Bos taurus COPG2 – Coatomer subunit gamma-2 [A2VE21]

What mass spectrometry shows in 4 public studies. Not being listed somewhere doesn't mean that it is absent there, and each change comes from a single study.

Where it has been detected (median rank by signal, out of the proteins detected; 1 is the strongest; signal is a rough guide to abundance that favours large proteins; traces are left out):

* granulosa cells | #460 of 4100 (1 study)
* arcuate nucleus | #2100 of 4300 (1 study)
* myoblasts | #2900 of 4800 (1 study)
* kidney | #3500 of 5200 (1 study)